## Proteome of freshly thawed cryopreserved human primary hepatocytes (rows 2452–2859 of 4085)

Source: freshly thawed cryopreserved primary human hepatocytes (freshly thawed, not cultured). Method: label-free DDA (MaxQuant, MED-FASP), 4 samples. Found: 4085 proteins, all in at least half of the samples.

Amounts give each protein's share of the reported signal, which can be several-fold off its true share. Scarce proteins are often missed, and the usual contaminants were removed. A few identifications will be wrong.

• FOXRED1, FAD-dependent oxidoreductase domain-containing protein 1 | 9.3 ppm
• NUDT9, ADP-ribose pyrophosphatase, mitochondrial | 9.3 ppm
• SENP8, Sentrin-specific protease 8 | 9.3 ppm
• SNRPB2, U2 small nuclear ribonucleoprotein B'' | 9.3 ppm
• PPP2R5D, Serine/threonine-protein phosphatase 2A 56 kDa regulatory subunit delta isoform | 9.2 ppm
• TRIM56, E3 ubiquitin-protein ligase TRIM56 | 9.2 ppm
• UFD1, Ubiquitin recognition factor in ER-associated degradation protein 1 | 9.2 ppm
• CA5A, Carbonic anhydrase 5A, mitochondrial | 9.2 ppm
• DDX18, ATP-dependent RNA helicase DDX18 | 9.2 ppm
• OSTF1, Osteoclast-stimulating factor 1 | 9.2 ppm
• HTT, Huntingtin | 9.2 ppm
• CAB39, Calcium-binding protein 39 | 9.2 ppm
• CHMP6, Charged multivesicular body protein 6 | 9.2 ppm
• MRPS22, Small ribosomal subunit protein mS22 | 9.1 ppm
• IGHG3, Immunoglobulin heavy constant gamma 3 | 9.1 ppm
• PWP2, Periodic tryptophan protein 2 homolog | 9.1 ppm
• ARPC1A, Actin-related protein 2/3 complex subunit 1A | 9.1 ppm
• MAN2B2, Epididymis-specific alpha-mannosidase | 9.1 ppm
• ARHGEF40, Rho guanine nucleotide exchange factor 40 | 9.1 ppm
• PML, Protein PML | 9.1 ppm
• PIN4, Peptidyl-prolyl cis-trans isomerase NIMA-interacting 4 | 9 ppm
• MRPL11, Large ribosomal subunit protein uL11m | 9 ppm
• TMEM30A, Cell cycle control protein 50A | 9 ppm
• CUL3, Cullin-3 | 9 ppm
• ASPSCR1, Tether containing UBX domain for GLUT4 | 9 ppm
• WDR81, WD repeat-containing protein 81 | 9 ppm
• NOP2, 28S rRNA (cytosine(4447)-C(5))-methyltransferase | 9 ppm
• NAP1L1, Nucleosome assembly protein 1-like 1 | 9 ppm
• TXLNA, Alpha-taxilin | 9 ppm
• TCEA1, Transcription elongation factor A protein 1 | 8.9 ppm
• COX20, Cytochrome c oxidase assembly protein COX20, mitochondrial | 8.9 ppm
• RO60, RNA-binding protein RO60 | 8.9 ppm
• SPG7, Mitochondrial inner membrane m-AAA protease component paraplegin | 8.9 ppm
• TSNAX, Translin-associated protein X | 8.9 ppm
• CUL5, Cullin-5 | 8.9 ppm
• HMBS, Porphobilinogen deaminase | 8.8 ppm
• PRAF2, PRA1 family protein 2 | 8.8 ppm
• SMIM1, Small integral membrane protein 1 | 8.8 ppm
• KYAT3, Kynurenine--oxoglutarate transaminase 3 | 8.8 ppm
• ANKRD13A, Ankyrin repeat domain-containing protein 13A | 8.8 ppm
• PELP1, Proline-, glutamic acid- and leucine-rich protein 1 | 8.8 ppm
• MIPEP, Mitochondrial intermediate peptidase | 8.8 ppm
• SCAMP2, Secretory carrier-associated membrane protein 2 | 8.8 ppm
• CCAR1, Cell division cycle and apoptosis regulator protein 1 | 8.8 ppm
• COPS4, COP9 signalosome complex subunit 4 | 8.8 ppm
• SRI, Sorcin | 8.7 ppm
• PPP1R1A, Protein phosphatase 1 regulatory subunit 1A | 8.7 ppm
• SLC35F6, Solute carrier family 35 member F6 | 8.7 ppm
• SDC1, Syndecan-1 | 8.7 ppm
• STUB1, E3 ubiquitin-protein ligase CHIP | 8.7 ppm
• U2AF1, Splicing factor U2AF 35 kDa subunit | 8.7 ppm
• NIF3L1, NIF3-like protein 1 | 8.7 ppm
• NFU1, NFU1 iron-sulfur cluster scaffold homolog, mitochondrial | 8.7 ppm
• IAH1, Isoamyl acetate-hydrolyzing esterase 1 homolog | 8.7 ppm
• COX11, Cytochrome c oxidase assembly protein COX11, mitochondrial | 8.7 ppm
• TRMT10C, tRNA methyltransferase 10 homolog C | 8.7 ppm
• DDX23, Probable ATP-dependent RNA helicase DDX23 | 8.7 ppm
• MOCS2, Molybdopterin synthase catalytic subunit | 8.7 ppm
• ME2, NAD-dependent malic enzyme, mitochondrial | 8.7 ppm
• SON, Protein SON | 8.7 ppm
• TRIP12, E3 ubiquitin-protein ligase TRIP12 | 8.6 ppm
• ARMC10, Armadillo repeat-containing protein 10 | 8.6 ppm
• MAN1A1, Mannosyl-oligosaccharide 1,2-alpha-mannosidase IA | 8.6 ppm
• VMP1, Vacuole membrane protein 1 | 8.6 ppm, detected in 3 of 4
• AP1S1, AP-1 complex subunit sigma-1A | 8.6 ppm
• ANP32E, Acidic leucine-rich nuclear phosphoprotein 32 family member E | 8.6 ppm
• AGO1/AGO4, Protein argonaute-1 | 8.6 ppm
• ADD1, Alpha-adducin | 8.6 ppm
• POLR2B, DNA-directed RNA polymerase II subunit RPB2 | 8.6 ppm
• MRPL4, Large ribosomal subunit protein uL4m | 8.6 ppm
• STAT5B/STAT5A, Signal transducer and activator of transcription 5B | 8.5 ppm
• NUP88, Nuclear pore complex protein Nup88 | 8.5 ppm
• MTM1, Myotubularin | 8.5 ppm
• MAPK14, Mitogen-activated protein kinase 14 | 8.5 ppm
• MSRB2, Methionine-R-sulfoxide reductase B2, mitochondrial | 8.5 ppm, detected in 3 of 4
• SLC35D1, Nucleotide sugar transporter SLC35D1 | 8.5 ppm
• SLC27A4, Long-chain fatty acid transport protein 4 | 8.5 ppm
• ACOT8, Acyl-coenzyme A thioesterase 8 | 8.5 ppm
• CSNK2A2, Casein kinase II subunit alpha' | 8.5 ppm
• FAM98A, Protein FAM98A | 8.5 ppm
• CA14, Carbonic anhydrase 14 | 8.5 ppm
• CASP6, Caspase-6 | 8.4 ppm
• NEU1, Sialidase-1 | 8.4 ppm
• PBXIP1, Pre-B-cell leukemia transcription factor-interacting protein 1 | 8.4 ppm
• ELOVL5, Very long chain fatty acid elongase 5 | 8.4 ppm
• MRPL23, Large ribosomal subunit protein uL23m | 8.3 ppm
• LPGAT1, Acyl-CoA:lysophosphatidylglycerol acyltransferase 1 | 8.3 ppm
• PFN2, Profilin-2 | 8.3 ppm
• PEX16, Peroxisomal membrane protein PEX16 | 8.3 ppm
• TAPBPL, Tapasin-related protein | 8.3 ppm
• MIOS, GATOR2 complex protein MIOS | 8.3 ppm
• DMAC2L, ATP synthase subunit s, mitochondrial | 8.3 ppm
• FAU, Ubiquitin-like FUBI-ribosomal protein eS30 fusion protein | 8.3 ppm
• DHRS11, Dehydrogenase/reductase SDR family member 11 | 8.3 ppm
• IGF2R, Cation-independent mannose-6-phosphate receptor | 8.3 ppm
• ARFGEF2, Brefeldin A-inhibited guanine nucleotide-exchange protein 2 | 8.3 ppm
• NIPSNAP2, Protein NipSnap homolog 2 | 8.2 ppm, detected in 3 of 4
• PDSS2, All trans-polyprenyl-diphosphate synthase PDSS2 | 8.2 ppm
• LSM5, U6 snRNA-associated Sm-like protein LSm5 | 8.2 ppm
• ARSB, Arylsulfatase B | 8.2 ppm
• CD81, CD81 antigen | 8.2 ppm
• LGALSL, Galectin-related protein | 8.2 ppm
• RAB9A, Ras-related protein Rab-9A | 8.1 ppm
• ATP11C, Phospholipid-transporting ATPase IG | 8.1 ppm
• RABAC1, Prenylated Rab acceptor protein 1 | 8.1 ppm
• AKAP13, A-kinase anchor protein 13 | 8.1 ppm
• AAAS, Aladin | 8.1 ppm
• SLC31A1, High affinity copper uptake protein 1 | 8.1 ppm
• TMTC3, Protein O-mannosyl-transferase TMTC3 | 8.1 ppm
• KCTD21, BTB/POZ domain-containing protein KCTD21 | 8 ppm
• ADPRS, ADP-ribosylhydrolase ARH3 | 8 ppm
• CCDC124, Coiled-coil domain-containing protein 124 | 8 ppm
• DCUN1D1, DCN1-like protein 1 | 8 ppm
• EPS15, Epidermal growth factor receptor substrate 15 | 8 ppm
• THYN1, Thymocyte nuclear protein 1 | 8 ppm
• SRRM1, Serine/arginine repetitive matrix protein 1 | 8 ppm
• KPNA3, Importin subunit alpha-4 | 8 ppm
• ATP6V1H, V-type proton ATPase subunit H | 7.9 ppm
• SLC43A1, Large neutral amino acids transporter small subunit 3 | 7.9 ppm
• SYNPO, Synaptopodin | 7.9 ppm
• PDCD5, Programmed cell death protein 5 | 7.9 ppm
• ASCC3, Activating signal cointegrator 1 complex subunit 3 | 7.9 ppm
• TOMM20, Mitochondrial import receptor subunit TOM20 homolog | 7.9 ppm
• HPN, Serine protease hepsin | 7.9 ppm
• MRPL1, Large ribosomal subunit protein uL1m | 7.9 ppm
• SMARCC2, SWI/SNF complex subunit SMARCC2 | 7.9 ppm
• CHTOP, Chromatin target of PRMT1 protein | 7.9 ppm
• LETMD1, LETM1 domain-containing protein 1 | 7.9 ppm
• CHD4, Chromodomain-helicase-DNA-binding protein 4 | 7.8 ppm
• CFHR3/CFHR4, Complement factor H-related protein 3 | 7.8 ppm
• PLD3, 5'-3' exonuclease PLD3 | 7.8 ppm
• GNAI1, Guanine nucleotide-binding protein G(i) subunit alpha-1 | 7.8 ppm
• DNASE2, Deoxyribonuclease-2-alpha | 7.8 ppm
• GATC, Glutamyl-tRNA(Gln) amidotransferase subunit C, mitochondrial | 7.8 ppm
• IGHG2, Immunoglobulin heavy constant gamma 2 | 7.8 ppm, detected in 3 of 4
• LSM1, U6 snRNA-associated Sm-like protein LSm1 | 7.8 ppm
• MRPL17, Large ribosomal subunit protein bL17m | 7.8 ppm
• RAP1A, Ras-related protein Rap-1A | 7.7 ppm
• ALG9, Alpha-1,2-mannosyltransferase ALG9 | 7.7 ppm
• FUNDC2, FUN14 domain-containing protein 2 | 7.7 ppm
• NUDCD2, NudC domain-containing protein 2 | 7.7 ppm
• FNTA, Protein farnesyltransferase/geranylgeranyltransferase type-1 subunit alpha | 7.7 ppm
• OGA, Protein O-GlcNAcase | 7.7 ppm
• PLRG1, Pleiotropic regulator 1 | 7.7 ppm
• ELP3, Elongator complex protein 3 | 7.7 ppm
• STX8, Syntaxin-8 | 7.7 ppm
• DDX42, ATP-dependent RNA helicase DDX42 | 7.6 ppm
• VPS26B, Vacuolar protein sorting-associated protein 26B | 7.6 ppm
• CSK, Tyrosine-protein kinase CSK | 7.6 ppm
• CHMP4B, Charged multivesicular body protein 4b | 7.6 ppm
• LARS2, Leucine--tRNA ligase, mitochondrial | 7.6 ppm
• HSPH1, Heat shock protein 105 kDa | 7.6 ppm
• LSM3, U6 snRNA-associated Sm-like protein LSm3 | 7.6 ppm
• HSBP1, Heat shock factor-binding protein 1 | 7.6 ppm, detected in 3 of 4
• TCEA3, Transcription elongation factor A protein 3 | 7.5 ppm, detected in 3 of 4
• BLMH, Bleomycin hydrolase | 7.5 ppm, detected in 3 of 4
• LYRM4, LYR motif-containing protein 4 | 7.5 ppm
• BCAP29, B-cell receptor-associated protein 29 | 7.5 ppm, detected in 3 of 4
• PLEKHA7, Pleckstrin homology domain-containing family A member 7 | 7.5 ppm
• PUDP, Pseudouridine-5'-phosphatase | 7.5 ppm
• UNC45A, Protein unc-45 homolog A | 7.5 ppm
• SPNS1, Protein spinster homolog 1 | 7.5 ppm, detected in 3 of 4
• KIF5B, Kinesin-1 heavy chain | 7.4 ppm
• PKP4, Plakophilin-4 | 7.4 ppm
• KIAA1217, Sickle tail protein homolog | 7.4 ppm
• LRRC14, Leucine-rich repeat-containing protein 14 | 7.4 ppm
• ATXN10, Ataxin-10 | 7.4 ppm
• NAA15, N-alpha-acetyltransferase 15, NatA auxiliary subunit | 7.4 ppm
• CLNS1A, Methylosome subunit pICln | 7.4 ppm
• HOOK1, Protein Hook homolog 1 | 7.4 ppm
• MOCS3, Adenylyltransferase and sulfurtransferase MOCS3 | 7.4 ppm
• HMGB3, High mobility group protein B3 | 7.4 ppm
• DENND10/DENND10P1, DENN domain-containing protein 10 | 7.4 ppm
• AFM, Afamin | 7.4 ppm
• ALG8, Dolichyl pyrophosphate Glc1Man9GlcNAc2 alpha-1,3-glucosyltransferase | 7.4 ppm
• NT5E, 5'-nucleotidase | 7.4 ppm, detected in 3 of 4
• TMEM160, Transmembrane protein 160 | 7.3 ppm
• ABCB6, ATP-binding cassette sub-family B member 6 | 7.3 ppm
• DPY19L1, Protein C-mannosyl-transferase DPY19L1 | 7.3 ppm
• CD47, Leukocyte surface antigen CD47 | 7.3 ppm
• INTS1, Integrator complex subunit 1 | 7.3 ppm
• SFT2D3, Vesicle transport protein SFT2C | 7.3 ppm
• P4HA1, Prolyl 4-hydroxylase subunit alpha-1 | 7.3 ppm, detected in 3 of 4
• FXR1, RNA-binding protein FXR1 | 7.3 ppm
• SYNE1, Nesprin-1 | 7.3 ppm
• PGP, Glycerol-3-phosphate phosphatase | 7.3 ppm
• MBNL1, Muscleblind-like protein 1 | 7.2 ppm
• PCNA, Proliferating cell nuclear antigen | 7.2 ppm
• TIMM9, Mitochondrial import inner membrane translocase subunit Tim9 | 7.2 ppm, detected in 3 of 4
• SH3BGRL3, SH3 domain-binding glutamic acid-rich-like protein 3 | 7.2 ppm
• CYRIB, CYFIP-related Rac1 interactor B | 7.2 ppm
• SART3, Spliceosome associated factor 3, U4/U6 recycling protein | 7.2 ppm
• TMSB10, Thymosin beta-10 | 7.2 ppm, detected in 3 of 4
• MT-ATP8, ATP synthase F(0) complex subunit 8 | 7.2 ppm
• CELF1, CUGBP Elav-like family member 1 | 7.2 ppm
• GSTM4, Glutathione S-transferase Mu 4 | 7.2 ppm, detected in 3 of 4
• PRKACB, cAMP-dependent protein kinase catalytic subunit beta | 7.1 ppm
• IDH3G, Isocitrate dehydrogenase [NAD] subunit gamma, mitochondrial | 7.1 ppm
• CERS4, Ceramide synthase 4 | 7.1 ppm
• PKP1, Plakophilin-1 | 7.1 ppm, detected in 3 of 4
• OSGEPL1, tRNA N6-adenosine threonylcarbamoyltransferase, mitochondrial | 7.1 ppm
• PAFAH1B3, Platelet-activating factor acetylhydrolase IB subunit alpha1 | 7.1 ppm
• ELP1, Elongator complex protein 1 | 7 ppm
• POLG, DNA polymerase subunit gamma-1 | 7 ppm
• ELAC2, Zinc phosphodiesterase ELAC protein 2 | 7 ppm
• CD151, CD151 antigen | 7 ppm
• NT5C2, Cytosolic purine 5'-nucleotidase | 7 ppm
• NDUFAF3, NADH dehydrogenase [ubiquinone] 1 alpha subcomplex assembly factor 3 | 6.9 ppm
• CAD, Multifunctional protein CAD | 6.9 ppm
• SRM, Spermidine synthase | 6.9 ppm
• SMAD4, Mothers against decapentaplegic homolog 4 | 6.9 ppm
• IFI35, Interferon-induced 35 kDa protein | 6.9 ppm
• CAMK2B, Calcium/calmodulin-dependent protein kinase type II subunit beta | 6.9 ppm
• DCAKD, Dephospho-CoA kinase domain-containing protein | 6.9 ppm
• STX5, Syntaxin-5 | 6.9 ppm
• MASP1, Mannan-binding lectin serine protease 1 | 6.9 ppm
• RAB4A, Ras-related protein Rab-4A | 6.9 ppm
• DES, Desmin | 6.9 ppm
• TOM1L1, TOM1-like protein 1 | 6.8 ppm
• DNAJC13, DnaJ homolog subfamily C member 13 | 6.8 ppm
• PDE12, 2',5'-phosphodiesterase 12 | 6.8 ppm
• G3BP2, Ras GTPase-activating protein-binding protein 2 | 6.8 ppm
• B3GAT3, Galactosylgalactosylxylosylprotein 3-beta-glucuronosyltransferase 3 | 6.8 ppm
• HECTD1, E3 ubiquitin-protein ligase HECTD1 | 6.8 ppm
• CIAPIN1, Anamorsin | 6.8 ppm
• CDC5L, Cell division cycle 5-like protein | 6.7 ppm
• NDUFB11, NADH dehydrogenase [ubiquinone] 1 beta subcomplex subunit 11, mitochondrial | 6.7 ppm, detected in 3 of 4
• SNAP29, Synaptosomal-associated protein 29 | 6.7 ppm
• VPS52, Vacuolar protein sorting-associated protein 52 homolog | 6.7 ppm
• LSM14A, Protein LSM14 homolog A | 6.7 ppm
• S100A10, Protein S100-A10 | 6.7 ppm
• HBS1L, HBS1-like protein | 6.7 ppm
• ETFRF1, Electron transfer flavoprotein regulatory factor 1 | 6.7 ppm
• AGO2, Protein argonaute-2 | 6.7 ppm
• PAIP1, Polyadenylate-binding protein-interacting protein 1 | 6.7 ppm
• GOLGB1, Golgin subfamily B member 1 | 6.7 ppm
• SLC29A1, Equilibrative nucleoside transporter 1 | 6.7 ppm
• KLC4, Kinesin light chain 4 | 6.7 ppm
• CUL2, Cullin-2 | 6.7 ppm
• ARAF, Serine/threonine-protein kinase A-Raf | 6.7 ppm
• VPS45, Vacuolar protein sorting-associated protein 45 | 6.6 ppm
• RIPK1, Receptor-interacting serine/threonine-protein kinase 1 | 6.6 ppm
• GPT2, Alanine aminotransferase 2 | 6.6 ppm
• TOP1, DNA topoisomerase 1 | 6.6 ppm
• CD2AP, CD2-associated protein | 6.6 ppm
• MST1, Hepatocyte growth factor-like protein | 6.6 ppm
• COX17, Cytochrome c oxidase copper chaperone | 6.6 ppm, detected in 3 of 4
• NUP98, Nuclear pore complex protein Nup98-Nup96 | 6.6 ppm
• ATXN2L, Ataxin-2-like protein | 6.6 ppm
• NOTCH3, Neurogenic locus notch homolog protein 3 | 6.6 ppm
• PEX13, Peroxisomal membrane protein PEX13 | 6.5 ppm
• GATB, Glutamyl-tRNA(Gln) amidotransferase subunit B, mitochondrial | 6.5 ppm
• RALA, Ras-related protein Ral-A | 6.5 ppm
• PXMP4, Peroxisomal membrane protein 4 | 6.5 ppm
• TIMM17B, Mitochondrial import inner membrane translocase subunit Tim17-B | 6.5 ppm
• TBC1D10A, TBC1 domain family member 10A | 6.5 ppm
• PPP6C, Serine/threonine-protein phosphatase 6 catalytic subunit | 6.5 ppm
• BROX, BRO1 domain-containing protein BROX | 6.5 ppm
• GAR1, H/ACA ribonucleoprotein complex subunit 1 | 6.5 ppm, detected in 3 of 4
• SEH1L, Nucleoporin SEH1 | 6.4 ppm
• ABLIM3, Actin-binding LIM protein 3 | 6.4 ppm
• CTSS, Cathepsin S | 6.4 ppm
• WARS1, Tryptophan--tRNA ligase, cytoplasmic | 6.4 ppm
• ZNF207, BUB3-interacting and GLEBS motif-containing protein ZNF207 | 6.4 ppm, detected in 3 of 4
• AP3D1, AP-3 complex subunit delta-1 | 6.4 ppm
• SMARCB1, SWI/SNF-related matrix-associated actin-dependent regulator of chromatin subfamily B member 1 | 6.4 ppm, detected in 3 of 4
• TATDN1, Deoxyribonuclease TATDN1 | 6.4 ppm
• CLDN1, Claudin-1 | 6.4 ppm
• PLIN5, Perilipin-5 | 6.4 ppm, detected in 3 of 4
• RAPH1, Ras-associated and pleckstrin homology domains-containing protein 1 | 6.4 ppm, detected in 3 of 4
• PCNP, PEST proteolytic signal-containing nuclear protein | 6.4 ppm
• FYCO1, FYVE and coiled-coil domain-containing protein 1 | 6.3 ppm
• IDNK, Probable gluconokinase | 6.3 ppm
• ELP2, Elongator complex protein 2 | 6.3 ppm
• ATP13A1, Endoplasmic reticulum transmembrane helix translocase | 6.3 ppm
• EXOC2, Exocyst complex component 2 | 6.3 ppm
• PPP3CA, Protein phosphatase 3 catalytic subunit alpha | 6.3 ppm
• ZNF326, DBIRD complex subunit ZNF326 | 6.3 ppm
• APPL1, DCC-interacting protein 13-alpha | 6.3 ppm
• COMMD9, COMM domain-containing protein 9 | 6.3 ppm
• ARVCF, Splicing regulator ARVCF | 6.3 ppm
• SBF1, Myotubularin-related protein 5 | 6.3 ppm
• LMAN2L, VIP36-like protein | 6.3 ppm
• FAM3C, Protein FAM3C | 6.3 ppm
• UBE3A, Ubiquitin-protein ligase E3A | 6.3 ppm
• ASB9, Ankyrin repeat and SOCS box protein 9 | 6.3 ppm
• NMNAT3, Nicotinamide/nicotinic acid mononucleotide adenylyltransferase 3 | 6.3 ppm
• SEPTIN6, Septin-6 | 6.3 ppm, detected in 3 of 4
• CIAO3, Cytosolic iron-sulfur assembly component 3 | 6.3 ppm
• CYP1A1, Cytochrome P450 1A1 | 6.3 ppm, detected in 3 of 4
• PRCP, Lysosomal Pro-X carboxypeptidase | 6.3 ppm, detected in 3 of 4
• ATP6V0D1, V-type proton ATPase subunit d 1 | 6.2 ppm
• WBP2, WW domain-binding protein 2 | 6.2 ppm
• PARP10, Protein mono-ADP-ribosyltransferase PARP10 | 6.2 ppm
• NPW, Neuropeptide W | 6.2 ppm
• EPB41L5, Band 4.1-like protein 5 | 6.2 ppm
• XPO4, Exportin-4 | 6.2 ppm
• EMC3, ER membrane protein complex subunit 3 | 6.2 ppm
• SUN1, SUN domain-containing protein 1 | 6.1 ppm
• RAB35, Ras-related protein Rab-35 | 6.1 ppm
• ADCK5, Uncharacterized aarF domain-containing protein kinase 5 | 6.1 ppm
• DIO1, Type I iodothyronine deiodinase | 6.1 ppm
• TET1, Methylcytosine dioxygenase TET1 | 6.1 ppm
• TSG101, Tumor susceptibility gene 101 protein | 6.1 ppm
• WASHC4, WASH complex subunit 4 | 6.1 ppm
• LARP1, La-related protein 1 | 6.1 ppm
• LIMS1, LIM and senescent cell antigen-like-containing domain protein 1 | 6.1 ppm
• MAP2K3, Dual specificity mitogen-activated protein kinase kinase 3 | 6.1 ppm
• TBC1D8B, TBC1 domain family member 8B | 6.1 ppm
• NTPCR, Cancer-related nucleoside-triphosphatase | 6.1 ppm
• MSMO1, Methylsterol monooxygenase 1 | 6 ppm
• YIPF3, Protein YIPF3 | 6 ppm
• BRI3BP, BRI3-binding protein | 6 ppm
• PTPMT1, Phosphatidylglycerophosphatase and protein-tyrosine phosphatase 1 | 6 ppm
• ALG12, Dol-P-Man:Man(7)GlcNAc(2)-PP-Dol alpha-1,6-mannosyltransferase | 6 ppm
• CHST13, Carbohydrate sulfotransferase 13 | 6 ppm
• UTRN, Utrophin | 6 ppm, detected in 3 of 4
• NECAP2, Adaptin ear-binding coat-associated protein 2 | 6 ppm
• PARS2, Probable proline--tRNA ligase, mitochondrial | 5.9 ppm
• RAB17, Ras-related protein Rab-17 | 5.9 ppm
• SRD5A1, 3-oxo-5-alpha-steroid 4-dehydrogenase 1 | 5.9 ppm
• UBL5, Ubiquitin-like protein 5 | 5.9 ppm
• HCCS, Holocytochrome c-type synthase | 5.9 ppm
• MLIP, Muscular LMNA-interacting protein | 5.9 ppm, detected in 3 of 4
• RPRD1B, Regulation of nuclear pre-mRNA domain-containing protein 1B | 5.9 ppm
• DIAPH2, Protein diaphanous homolog 2 | 5.9 ppm
• S100A16, Protein S100-A16 | 5.9 ppm
• MAP2K2, Dual specificity mitogen-activated protein kinase kinase 2 | 5.9 ppm
• DNAJB2, DnaJ homolog subfamily B member 2 | 5.9 ppm
• COPS3, COP9 signalosome complex subunit 3 | 5.8 ppm
• HMGN4, High mobility group nucleosome-binding domain-containing protein 4 | 5.8 ppm, detected in 3 of 4
• CASK, Peripheral plasma membrane protein CASK | 5.8 ppm
• L3HYPDH, Trans-3-hydroxy-L-proline dehydratase | 5.8 ppm
• POLR2C, DNA-directed RNA polymerase II subunit RPB3 | 5.8 ppm, detected in 3 of 4
• MRPL43, Large ribosomal subunit protein mL43 | 5.8 ppm
• DENR, Density-regulated protein | 5.8 ppm
• RDH13, Retinol dehydrogenase 13 | 5.7 ppm
• IFIT3, Interferon-induced protein with tetratricopeptide repeats 3 | 5.7 ppm, detected in 3 of 4
• DPY30, Protein dpy-30 homolog | 5.7 ppm
• IFIT1, Antiviral innate immune response effector IFIT1 | 5.7 ppm
• RPS6KA3, Ribosomal protein S6 kinase alpha-3 | 5.7 ppm
• ENPEP, Glutamyl aminopeptidase | 5.7 ppm
• ADIRF, Adipogenesis regulatory factor | 5.7 ppm, detected in 3 of 4
• RARS2, Probable arginine--tRNA ligase, mitochondrial | 5.6 ppm, detected in 2 of 4
• SLC25A16, Solute carrier family 25 member 16 | 5.6 ppm
• RANBP6, Ran-binding protein 6 | 5.6 ppm
• SLC22A3, Solute carrier family 22 member 3 | 5.6 ppm
• CIDEB, Lipid transferase CIDEB | 5.6 ppm
• PRKCA, Protein kinase C alpha type | 5.6 ppm, detected in 3 of 4
• CFI, Complement factor I | 5.6 ppm
• EMC10, ER membrane protein complex subunit 10 | 5.6 ppm, detected in 3 of 4
• SLC25A17, Peroxisomal membrane protein PMP34 | 5.6 ppm
• DFFA, DNA fragmentation factor subunit alpha | 5.6 ppm
• PRPF6, Pre-mRNA-processing factor 6 | 5.5 ppm
• PRPF4, U4/U6 small nuclear ribonucleoprotein Prp4 | 5.5 ppm
• ENDOG, Endonuclease G, mitochondrial | 5.5 ppm
• DMAC1, Distal membrane-arm assembly complex protein 1 | 5.5 ppm
• ALG3, Dol-P-Man:Man(5)GlcNAc(2)-PP-Dol alpha-1,3-mannosyltransferase | 5.5 ppm
• PPIL3, Peptidyl-prolyl cis-trans isomerase-like 3 | 5.5 ppm
• TMEM175, Endosomal/lysosomal proton channel TMEM175 | 5.5 ppm
• CHN2, Beta-chimaerin | 5.5 ppm
• IRF6, Interferon regulatory factor 6 | 5.5 ppm
• ECSIT, Evolutionarily conserved signaling intermediate in Toll pathway, mitochondrial | 5.5 ppm
• ALG1, Chitobiosyldiphosphodolichol beta-mannosyltransferase | 5.4 ppm
• PURB, Transcriptional regulator protein Pur-beta | 5.4 ppm
• LCLAT1, Lysocardiolipin acyltransferase 1 | 5.4 ppm
• MRPS6, Small ribosomal subunit protein bS6m | 5.4 ppm
• MRPL45, Large ribosomal subunit protein mL45 | 5.4 ppm
• LAMTOR3, Ragulator complex protein LAMTOR3 | 5.4 ppm
• LRG1, Leucine-rich alpha-2-glycoprotein | 5.4 ppm, detected in 3 of 4
• NUDT16L1, Tudor-interacting repair regulator protein | 5.4 ppm
• GOSR1, Golgi SNAP receptor complex member 1 | 5.4 ppm
• NUDT2, Bis(5'-nucleosyl)-tetraphosphatase [asymmetrical] | 5.4 ppm
• TNS3, Tensin-3 | 5.4 ppm
• SLC27A1, Long-chain fatty acid transport protein 1 | 5.4 ppm
• AIP, AH receptor-interacting protein | 5.4 ppm
• NDUFAF7, Protein arginine methyltransferase NDUFAF7, mitochondrial | 5.4 ppm
• LSM4, U6 snRNA-associated Sm-like protein LSm4 | 5.4 ppm
• SUMO2, Small ubiquitin-related modifier 2 | 5.4 ppm
• EIF2B2, Translation initiation factor eIF2B subunit beta | 5.4 ppm
• CTSL, Procathepsin L | 5.4 ppm, detected in 3 of 4
• HMGN5, High mobility group nucleosome-binding domain-containing protein 5 | 5.4 ppm
• TMEM222, Transmembrane protein 222 | 5.4 ppm
• SDF4, 45 kDa calcium-binding protein | 5.3 ppm
• TMEM254, Transmembrane protein 254 | 5.3 ppm, detected in 3 of 4
• RBM42, RNA-binding protein 42 | 5.3 ppm
• SERPINA5, Plasma serine protease inhibitor | 5.3 ppm
• MFF, Mitochondrial fission factor | 5.3 ppm
• OCLN, Occludin | 5.3 ppm
• ZC3H15, Zinc finger CCCH domain-containing protein 15 | 5.3 ppm
• SF3B6, Splicing factor 3B subunit 6 | 5.3 ppm
• SAE1, SUMO-activating enzyme subunit 1 | 5.3 ppm
• GTF2H4, General transcription factor IIH subunit 4 | 5.3 ppm
• EPM2AIP1, EPM2A-interacting protein 1 | 5.3 ppm
• SF1, Splicing factor 1 | 5.3 ppm, detected in 3 of 4
• TBC1D23, TBC1 domain family member 23 | 5.3 ppm, detected in 2 of 4
• RPTOR, Regulatory-associated protein of mTOR | 5.3 ppm, detected in 3 of 4
• FAM210B, Protein FAM210B, mitochondrial | 5.3 ppm
• USP10, Ubiquitin carboxyl-terminal hydrolase 10 | 5.2 ppm
• SPATA20, Spermatogenesis-associated protein 20 | 5.2 ppm
• ERGIC2, Endoplasmic reticulum-Golgi intermediate compartment protein 2 | 5.2 ppm
• WDR44, WD repeat-containing protein 44 | 5.2 ppm
• RBM10, RNA-binding protein 10 | 5.2 ppm
• TMEM192, Transmembrane protein 192 | 5.2 ppm
• CARM1, Histone-arginine methyltransferase CARM1 | 5.2 ppm
• AARSD1, Alanyl-tRNA editing protein Aarsd1 | 5.2 ppm
• PMM2, Phosphomannomutase 2 | 5.2 ppm, detected in 3 of 4
• PAXX, Protein PAXX | 5.2 ppm